Homo sapiens CARD14, Caspase recruitment domain-containing protein 14

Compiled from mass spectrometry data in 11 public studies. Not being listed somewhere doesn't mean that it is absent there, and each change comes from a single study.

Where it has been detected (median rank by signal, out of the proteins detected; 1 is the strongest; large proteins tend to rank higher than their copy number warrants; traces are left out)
• T47D cells | #3800 of 5600 (1 study)

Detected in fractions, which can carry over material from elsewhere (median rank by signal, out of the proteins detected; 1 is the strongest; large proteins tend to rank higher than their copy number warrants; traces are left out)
• 16HBE14o- cells, extracellular vesicles | #82 of 830 (1 study)

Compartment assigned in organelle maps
• cytosol | NCI-H2009 cells

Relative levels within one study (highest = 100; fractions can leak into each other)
• LCC2 cells 100, SK-BR-3 cells 60, HCC70 cells 56, MCF7 cells 54, down to HCC1187 cells 41
• T47D cells 100, HCC1143 cells 44, BT-20 cells 43, MDA-MB-157 cells 41, down to SUM149PT cells 28
• HCC2157 cells 100, HCC1599 cells 66, HCC1937 cells 58, SUM185PE cells 56, down to MDA-MB-231 cells 37

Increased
• human A431 epidermoid carcinoma cells | gefitinib (48 h) vs untreated, both with control siRNA | 1.3× (n=3)
• human A431 epidermoid carcinoma cells | gefitinib (48 h) vs untreated, both with BCL6 siRNA | 1.5× (n=3)
• human MCF7 breast cancer cells | long-term estrogen deprivation vs parental regular medium | 2.9× (n=3)
• human MDA-MB-468 breast cancer cells | CD44 siRNA knockdown vs control | 1.4× (n=3)

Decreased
• human LNCaP cells | compound T (48 h) vs DMSO | 1.6× (n=3)

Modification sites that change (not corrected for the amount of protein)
• S475 phosphorylation (Q9BXL6): human BT-474 cells | 10% serum (10 min) vs untreated | 22× lower (n=4)
• S475 phosphorylation (Q9BXL6): human NCI-H358 lung cancer cells | MRTX1257 (24 h) vs DMSO | 1.7× higher (n=4)
• S475 phosphorylation (Q9BXL6): human NCI-H358 lung cancer cells | MRTX1257 (72 h) vs DMSO | 1.5× higher (n=4)